== Zea mays LOC100281241 (V-type proton ATPase subunit C) ==

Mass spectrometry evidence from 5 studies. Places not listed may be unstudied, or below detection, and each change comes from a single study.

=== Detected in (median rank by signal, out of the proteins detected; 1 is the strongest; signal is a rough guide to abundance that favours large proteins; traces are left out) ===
* root (Zea mays with Herbaspirillum seropedicae): rank 430 of 1000 (1 study)
* root: rank 680 of 1200 (3 studies, 190 to 1200)
* leaf: rank 810 of 1500 (3 studies, 460 to 860)

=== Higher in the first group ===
* water stress vs well-watered [leaves of drought-sensitive popcorn inbred line L61 (Zea mays var. everta)]: 1.7× (n=3)

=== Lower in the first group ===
* PEG osmotic stress vs control in tolerant line [leaves of popcorn maize seedlings of the osmotic-tolerant inbred line 1824-2]: 4.2× (n=3)